# Bordetella pertussis BP1605, Iron binding protein

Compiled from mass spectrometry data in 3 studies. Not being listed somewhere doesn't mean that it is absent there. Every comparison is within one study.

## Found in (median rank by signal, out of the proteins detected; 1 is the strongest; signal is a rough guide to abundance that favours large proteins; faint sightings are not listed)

* cultured cells	rank 67 of 1400 (3 studies, 64 to 350)

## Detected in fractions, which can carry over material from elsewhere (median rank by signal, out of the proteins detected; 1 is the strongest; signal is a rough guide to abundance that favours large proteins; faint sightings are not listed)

* cultured cells, culture medium	rank 32 of 710 (1 study)

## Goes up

* iron-depleted vs iron-replete medium, wild type [Bordetella pertussis Tohama I cultured in Steiner-Scholte medium]: 13× (n=4)
* iron-depleted vs iron-replete medium, hfq mutant [Bordetella pertussis Tohama I cultured in Steiner-Scholte medium]: 6.1× (n=4)
* JN1 rplN 5'-UTR mutant vs wild type [TCA-precipitated culture supernatant of Bordetella pertussis Tohama I grown in Stainer-Scholte medium]: 1.5× (n=3)